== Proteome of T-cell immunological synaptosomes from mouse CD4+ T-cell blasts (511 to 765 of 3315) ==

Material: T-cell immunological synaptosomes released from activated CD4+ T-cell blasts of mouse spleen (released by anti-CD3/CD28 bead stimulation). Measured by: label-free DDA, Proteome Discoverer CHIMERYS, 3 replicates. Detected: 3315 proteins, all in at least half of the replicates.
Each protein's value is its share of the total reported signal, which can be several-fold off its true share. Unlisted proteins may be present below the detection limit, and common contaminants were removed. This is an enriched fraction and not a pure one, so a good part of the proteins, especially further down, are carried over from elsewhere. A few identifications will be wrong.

511. Lat | 180 ppm, annotated in: cell membrane
512. Tyk2 | 180 ppm
513. Nat10 | 180 ppm, annotated in: nucleus and nucleolus
514. Slc30a7 | 180 ppm, annotated in: Golgi and cytoplasmic vesicle
515. Pdia4 | 180 ppm, annotated in: endoplasmic reticulum and melanosome
516. Cdca2 | 180 ppm, annotated in: nucleus
517. Ndst1 | 180 ppm, annotated in: Golgi
518. Hdac2 | 180 ppm, annotated in: nucleus and cytoplasm
519. Rpl28 | 180 ppm, annotated in: cytoplasm
520. Ncl | 180 ppm, annotated in: nucleus and nucleolus
521. Mapk1 | 180 ppm, annotated in: cytoplasm and cytoskeleton
522. Bzw1 | 180 ppm
523. Cd40lg | 180 ppm, annotated in: cell membrane and cell surface
524. Pa2g4 | 180 ppm, annotated in: cytoplasm and nucleus
525. Impdh2 | 180 ppm, annotated in: cytoplasm and nucleus
526. Sec24a | 180 ppm, annotated in: cytoplasmic vesicle and copii-coated vesicle membrane
527. Pcbp1 | 180 ppm, annotated in: nucleus and cytoplasm
528. Adss2 | 170 ppm, annotated in: cytoplasm and mitochondrion
529. Pcbp2 | 170 ppm, annotated in: nucleus and cytoplasm
530. Ctps1 | 170 ppm, annotated in: cytoplasm and cytosol
531. Limd2 | 170 ppm, annotated in: cytoplasm and nucleus
532. Pdlim2 | 170 ppm, annotated in: cytoplasm and cytoskeleton
533. Eeig1 | 170 ppm, annotated in: nucleus and cytoplasm
534. Cblb | 170 ppm, annotated in: cytoplasm
535. Rpn1 | 170 ppm, annotated in: endoplasmic reticulum
536. Araf | 170 ppm
537. Fabp5 | 170 ppm, annotated in: cytoplasm and nucleus
538. Racgap1 | 170 ppm, annotated in: nucleus and cytoplasm
539. Snd1 | 170 ppm, annotated in: cytoplasm and nucleus
540. Rpl26 | 170 ppm, annotated in: cytoplasm
541. Lypla2 | 170 ppm, annotated in: cytoplasm
542. Snap23 | 170 ppm, annotated in: cell membrane and synapse
543. Vdac1 | 170 ppm, annotated in: mitochondrion and cell membrane
544. Rgs19 | 160 ppm, annotated in: membrane
545. Slc39a10 | 160 ppm, annotated in: cell membrane and apical cell membrane
546. Ppib | 160 ppm, annotated in: endoplasmic reticulum and melanosome
547. Ndrg1 | 160 ppm, annotated in: cytoplasm and cytosol
548. Dlg1 | 160 ppm, annotated in: cell membrane and basolateral cell membrane
549. Ipo5 | 160 ppm, annotated in: cytoplasm and nucleus
550. Ppa1 | 160 ppm, annotated in: cytoplasm
551. Rrm1 | 160 ppm, annotated in: cytoplasm
552. Ahcyl1 | 160 ppm, annotated in: endoplasmic reticulum and cytoplasm
553. Gcn1 | 160 ppm, annotated in: cytoplasm
554. Lin7c | 160 ppm, annotated in: cell membrane and basolateral cell membrane
555. M6pr | 160 ppm, annotated in: lysosome
556. Dhcr7 | 160 ppm, annotated in: endoplasmic reticulum
557. Septin1 | 160 ppm, annotated in: cytoplasm and cytoskeleton
558. Got1 | 160 ppm, annotated in: cytoplasm
559. Hnrnpa2b1 | 160 ppm, annotated in: nucleus and nucleoplasm
560. Napa | 160 ppm, annotated in: cell membrane
561. Acly | 160 ppm, annotated in: cytoplasm and cytosol
562. Hnrnpk | 160 ppm, annotated in: cytoplasm and nucleus
563. Diaph1 | 160 ppm, annotated in: cell membrane and cell projection
564. Glg1 | 160 ppm, annotated in: cell membrane and Golgi
565. Ube2v2 | 160 ppm
566. Pecam1 | 160 ppm, annotated in: cell membrane and membrane raft
567. Fkbp4 | 150 ppm, annotated in: cytoplasm and cytosol
568. Nup153 | 150 ppm, annotated in: nucleus and nuclear pore complex
569. Scrib | 150 ppm, annotated in: cell membrane and cell junction
570. Slc38a2 | 150 ppm, annotated in: cell membrane
571. Lrch3 | 150 ppm, annotated in: cytoplasm
572. Igsf8 | 150 ppm, annotated in: cell membrane
573. Casp8 | 150 ppm, annotated in: cytoplasm and nucleus
574. Notch2 | 150 ppm, annotated in: cell membrane and nucleus
575. Psma7 | 150 ppm, annotated in: cytoplasm and nucleus
576. Vps37b | 150 ppm, annotated in: late endosome membrane
577. Stat4 | 150 ppm, annotated in: cytoplasm and nucleus
578. Chmp4b | 150 ppm, annotated in: cytoplasm and cytosol
579. Top2b | 150 ppm, annotated in: nucleus and nucleolus
580. Rfc4 | 150 ppm, annotated in: nucleus
581. Gsn | 150 ppm, annotated in: cytoplasm and cytoskeleton
582. Arhgap1 | 150 ppm, annotated in: cytoplasm
583. Apbb1ip | 150 ppm, annotated in: cell membrane and cell projection
584. Slc7a1 | 150 ppm, annotated in: cell membrane
585. Nup37 | 150 ppm, annotated in: chromosome and centromere
586. Gbf1 | 150 ppm, annotated in: Golgi and endoplasmic reticulum
587. Morc3 | 150 ppm, annotated in: nucleus and nucleoplasm
588. Gstp1 | 150 ppm, annotated in: cytoplasm and mitochondrion
589. Lrch4 | 150 ppm, annotated in: cell membrane
590. Wipf1 | 150 ppm, annotated in: cytoplasmic vesicle and cytoplasm
591. Acap1 | 150 ppm, annotated in: recycling endosome membrane
592. Nras | 150 ppm, annotated in: cell membrane and Golgi
593. Isy1 | 150 ppm, annotated in: nucleus
594. Tubb4b | 140 ppm, annotated in: cytoplasm and cytoskeleton
595. Smc6 | 140 ppm, annotated in: nucleus and chromosome
596. Ranbp1 | 140 ppm
597. Baiap2 | 140 ppm, annotated in: cytoplasm and membrane
598. Sfpq | 140 ppm, annotated in: nucleus and cytoplasm
599. Hsd17b4 | 140 ppm, annotated in: peroxisome
600. Ube2l3 | 140 ppm, annotated in: nucleus and cytoplasm
601. Vps35 | 140 ppm, annotated in: cytoplasm and membrane
602. Jak3 | 140 ppm, annotated in: endomembrane system and cytoplasm
603. Canx | 140 ppm, annotated in: endoplasmic reticulum and mitochondrion
604. Pdlim1 | 140 ppm, annotated in: cytoplasm and cytoskeleton
605. Map4k4 | 140 ppm, annotated in: cytoplasm
606. Rpl30 | 140 ppm, annotated in: cytoplasm
607. Tmod3 | 140 ppm, annotated in: cytoplasm and cytoskeleton
608. Epb41 | 140 ppm, annotated in: nucleus and cytoplasm
609. Pgm1 | 140 ppm, annotated in: cytoplasm
610. Sh3bp1 | 140 ppm, annotated in: cell projection and cell junction
611. Rpl23a | 140 ppm, annotated in: cytoplasm and nucleus
612. Tmem134 | 140 ppm, annotated in: membrane and cytoplasm
613. Pnp | 140 ppm, annotated in: cytoplasm
614. Rnh1 | 140 ppm, annotated in: cytoplasm and nucleus
615. Rpl17 | 140 ppm, annotated in: cytoplasm
616. Tspan14 | 140 ppm, annotated in: cell membrane
617. Sugt1 | 130 ppm, annotated in: cytoplasm and nucleus
618. Rasa2 | 130 ppm, annotated in: cell membrane
619. Psma1 | 130 ppm, annotated in: cytoplasm and nucleus
620. Cpne1 | 130 ppm, annotated in: nucleus and cytoplasm
621. Rpl21 | 130 ppm, annotated in: cytoplasm and cytosol
622. Mdh2 | 130 ppm, annotated in: mitochondrion
623. Kpna3 | 130 ppm, annotated in: cytoplasm and nucleus
624. Mvb12a | 130 ppm, annotated in: cytoplasm and cytoskeleton
625. Ms4a6b | 130 ppm, annotated in: membrane
626. Polr2e | 130 ppm, annotated in: nucleus and nucleolus
627. Exoc2 | 130 ppm, annotated in: midbody and midbody ring
628. Hnrnpa3 | 130 ppm, annotated in: nucleus
629. Rps20 | 130 ppm, annotated in: cytoplasm
630. Tgfb1 | 130 ppm, annotated in: secreted and extracellular space
631. Prrc2a | 130 ppm, annotated in: cytoplasm and nucleus
632. Nufip1 | 130 ppm, annotated in: nucleus
633. Rpl10a | 130 ppm, annotated in: cytoplasm
634. P4hb | 130 ppm, annotated in: endoplasmic reticulum and melanosome
635. Adh5 | 130 ppm, annotated in: cytoplasm
636. Flot1 | 130 ppm, annotated in: cell membrane and endosome
637. Lmnb1 | 130 ppm, annotated in: nucleus
638. Arrb2 | 130 ppm, annotated in: cytoplasm and nucleus
639. Rap2b | 130 ppm, annotated in: recycling endosome membrane
640. Ap2a1 | 130 ppm, annotated in: cell membrane and membrane
641. Plcb3 | 130 ppm, annotated in: cytoplasm and membrane
642. Pold2 | 130 ppm, annotated in: nucleus
643. Tpp2 | 130 ppm, annotated in: cytoplasm and nucleus
644. Sbno1 | 130 ppm, annotated in: nucleus
645. Hmgcs1 | 130 ppm, annotated in: cytoplasm
646. Tnfrsf4 | 130 ppm, annotated in: membrane
647. Vrk3 | 120 ppm, annotated in: nucleus and cytoplasm
648. Evi2b | 120 ppm, annotated in: membrane
649. Osbpl5 | 120 ppm, annotated in: endoplasmic reticulum
650. Dnaja1 | 120 ppm, annotated in: membrane and cytoplasm
651. Tgfbr2 | 120 ppm, annotated in: cell membrane and membrane raft
652. Rps5 | 120 ppm, annotated in: cytoplasm and nucleus
653. Xpo1 | 120 ppm, annotated in: cytoplasm and nucleus
654. Srm | 120 ppm
655. Rheb | 120 ppm, annotated in: endomembrane system and lysosome
656. Ccny | 120 ppm, annotated in: cell membrane
657. Mad2l1 | 120 ppm, annotated in: nucleus and chromosome
658. Mcm5 | 120 ppm, annotated in: nucleus and chromosome
659. Pkn1 | 120 ppm, annotated in: cytoplasm and nucleus
660. St14 | 120 ppm, annotated in: membrane
661. Immt | 120 ppm, annotated in: mitochondrion
662. Tuba4a | 120 ppm, annotated in: cytoplasm and cytoskeleton
663. Aldh9a1 | 120 ppm, annotated in: cytoplasm and cytosol
664. Tnfrsf26 | 120 ppm, annotated in: membrane
665. Mki67 | 120 ppm, annotated in: chromosome and nucleus
666. Eif3l | 120 ppm, annotated in: cytoplasm
667. Gprin3 | 120 ppm
668. Mcm2 | 120 ppm, annotated in: nucleus and chromosome
669. Acaca | 120 ppm, annotated in: cytoplasm and cytosol
670. Phb2 | 120 ppm, annotated in: mitochondrion and cytoplasm
671. Eif2s3x | 120 ppm, annotated in: cytoplasm and cytosol
672. Pstpip1 | 120 ppm, annotated in: cytoplasm and perinuclear region
673. Rpl35a | 120 ppm, annotated in: cytoplasm
674. Eif2s1 | 120 ppm, annotated in: cytoplasm and stress granule
675. Cand2 | 120 ppm, annotated in: nucleus
676. Galk1 | 120 ppm
677. Hnrnpl | 120 ppm, annotated in: nucleus and nucleoplasm
678. G6pdx | 120 ppm, annotated in: cytoplasm and cytosol
679. Psma6 | 120 ppm, annotated in: cytoplasm and nucleus
680. Psmb1 | 120 ppm, annotated in: cytoplasm and nucleus
681. Alyref | 120 ppm, annotated in: nucleus and cytoplasm
682. Ifng | 120 ppm, annotated in: secreted
683. Ccr7 | 120 ppm, annotated in: cell membrane
684. Psme2 | 120 ppm
685. Inpp4b | 110 ppm
686. Irgm1 | 110 ppm, annotated in: Golgi and cell membrane
687. Lrrc8c | 110 ppm, annotated in: cell membrane and endoplasmic reticulum
688. Ddx27 | 110 ppm, annotated in: nucleus and nucleolus
689. Gspt1 | 110 ppm
690. Scarb1 | 110 ppm, annotated in: cell membrane and membrane
691. Ostf1 | 110 ppm, annotated in: cytoplasm
692. Ccr4 | 110 ppm, annotated in: cell membrane
693. Ptp4a2 | 110 ppm, annotated in: cell membrane and early endosome
694. Cd226 | 110 ppm, annotated in: cell membrane
695. Smchd1 | 110 ppm, annotated in: chromosome
696. Ifitm2 | 110 ppm, annotated in: cell membrane and lysosome
697. Dennd2d | 110 ppm, annotated in: cytoplasm
698. Zc3hav1 | 110 ppm, annotated in: cytoplasm and nucleus
699. Esd | 110 ppm, annotated in: cytoplasm and cytoplasmic vesicle
700. Sf3b3 | 110 ppm, annotated in: nucleus
701. Sars1 | 110 ppm, annotated in: cytoplasm and nucleus
702. Cd9 | 110 ppm, annotated in: cell membrane and membrane
703. Rttn | 110 ppm, annotated in: cytoplasm and cytoskeleton
704. Brox | 110 ppm, annotated in: nucleus
705. Rsu1 | 110 ppm
706. Twf1 | 110 ppm, annotated in: cytoplasm and cytoskeleton
707. Npm1 | 110 ppm, annotated in: nucleus and nucleolus
708. Anxa7 | 110 ppm
709. Lamp1 | 110 ppm, annotated in: lysosome and endosome membrane
710. Psmd3 | 110 ppm
711. Stat1 | 110 ppm, annotated in: cytoplasm and nucleus
712. Tmed10 | 110 ppm, annotated in: endoplasmic reticulum and Golgi
713. Sntb2 | 110 ppm, annotated in: membrane and cytoplasmic vesicle
714. Dhx30 | 110 ppm, annotated in: cytoplasm and mitochondrion
715. Cytip | 110 ppm, annotated in: cytoplasm and early endosome
716. Samhd1 | 110 ppm, annotated in: nucleus and chromosome
717. Rps26 | 110 ppm, annotated in: cytoplasm and cytosol
718. Capn1 | 110 ppm, annotated in: cytoplasm and cell membrane
719. Rictor | 110 ppm, annotated in: cell membrane and endoplasmic reticulum
720. Npepps | 110 ppm, annotated in: cytoplasm and cytosol
721. Ptbp1 | 110 ppm, annotated in: nucleus
722. Cdk17 | 110 ppm
723. Aacs | 110 ppm, annotated in: cytoplasm and cytosol
724. Map2k1 | 110 ppm, annotated in: cytoplasm and cytoskeleton
725. Add1 | 110 ppm, annotated in: cytoplasm and cytoskeleton
726. Ruvbl2 | 110 ppm, annotated in: nucleus and nucleoplasm
727. Etf1 | 100 ppm, annotated in: cytoplasm
728. Psma3 | 100 ppm, annotated in: cytoplasm and nucleus
729. Capn2 | 100 ppm, annotated in: cytoplasm and cell membrane
730. Plekho2 | 100 ppm
731. L1cam | 100 ppm, annotated in: cell membrane and cell projection
732. Vdac2 | 100 ppm, annotated in: mitochondrion and membrane
733. Grk2 | 100 ppm, annotated in: cytoplasm and cell membrane
734. Golga7 | 100 ppm, annotated in: Golgi
735. Rpl24 | 100 ppm, annotated in: cytoplasm
736. Rps15a | 100 ppm, annotated in: cytoplasm and nucleus
737. Flot2 | 100 ppm, annotated in: cell membrane and membrane
738. Glrx3 | 100 ppm, annotated in: cytoplasm and cytosol
739. Hspa14 | 100 ppm, annotated in: cytoplasm and cytosol
740. Nars1 | 100 ppm, annotated in: cytoplasm
741. Ppp2r5e | 100 ppm, annotated in: cytoplasm
742. Spcs2 | 100 ppm, annotated in: endoplasmic reticulum
743. Tars1 | 100 ppm, annotated in: cytoplasm
744. Ube2v1 | 100 ppm, annotated in: nucleus
745. Add3 | 100 ppm, annotated in: cytoplasm and cytoskeleton
746. Idi1 | 100 ppm, annotated in: peroxisome
747. Psmd13 | 100 ppm
748. Golm1 | 100 ppm, annotated in: Golgi
749. Stk38 | 100 ppm, annotated in: nucleus and cytoplasm
750. Eprs1 | 100 ppm, annotated in: cytoplasm and cytosol
751. Psmc3 | 100 ppm, annotated in: cytoplasm and nucleus
752. Cdc37 | 100 ppm, annotated in: cytoplasm
753. Naa10 | 100 ppm, annotated in: cytoplasm and nucleus
754. Ubr4 | 100 ppm, annotated in: cytoplasm and cytoskeleton
755. Mrps25 | 99 ppm, annotated in: mitochondrion
756. Rars1 | 99 ppm, annotated in: cytoplasm and cytosol
757. Hint1 | 99 ppm, annotated in: cytoplasm and nucleus
758. Atp2b4 | 99 ppm, annotated in: membrane and cell projection
759. Tapbp | 99 ppm, annotated in: endoplasmic reticulum
760. Lims1 | 98 ppm, annotated in: cell junction and focal adhesion
761. Tpm4 | 98 ppm, annotated in: cytoplasm and cytoskeleton
762. Usp24 | 98 ppm
763. Mpp1 | 98 ppm, annotated in: cell membrane and cell projection
764. Ppp2cb | 98 ppm, annotated in: cytoplasm and nucleus
765. Rpl34 | 98 ppm, annotated in: cytoplasm and cytosol